# TCDM_05949 (Dynein regulatory complex protein 1/2 N-terminal domain-containing protein), Trypanosoma cruzi

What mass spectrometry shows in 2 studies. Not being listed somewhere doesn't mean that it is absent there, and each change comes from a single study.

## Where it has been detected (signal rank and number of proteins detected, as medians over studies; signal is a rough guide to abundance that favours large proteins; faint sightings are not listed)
* cultured cells: rank 2200 of 3700 (1 study)

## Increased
* Trypanosoma cruzi Sylvio X10 metacyclic trypomastigotes purified from culture vs Trypanosoma cruzi Sylvio X10 epimastigotes from axenic culture | metacyclic trypomastigotes vs epimastigotes | 4.3x (n=4)
* Trypanosoma cruzi Sylvio X10 cell culture-derived trypomastigotes from infected H9-C2 cardiomyocyte cultures vs Trypanosoma cruzi Sylvio X10 epimastigotes from axenic culture | cell-derived trypomastigotes vs epimastigotes | 2.8x (n=4)